**Toxoplasma gondii TGGT1_306060 Rhoptry neck protein RON8 [A0A125YNG1]**

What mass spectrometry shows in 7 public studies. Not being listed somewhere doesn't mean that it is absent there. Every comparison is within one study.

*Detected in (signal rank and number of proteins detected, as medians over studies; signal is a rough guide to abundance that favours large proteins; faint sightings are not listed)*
- tachyzoites [#97 of 4400 (3 studies, 14 to 160)]
- cultured cells [#110 of 2600 (1 study)]

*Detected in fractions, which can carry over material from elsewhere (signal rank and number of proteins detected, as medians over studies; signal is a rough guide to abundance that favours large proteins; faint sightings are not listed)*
- tachyzoites, cytoskeleton [#65 of 980 (1 study)]
- tachyzoites, secreted proteins [#120 of 610 (1 study)]

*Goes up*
- Toxoplasma gondii infection vs uninfected, in cultured human cells: quantified only in infected (n=6)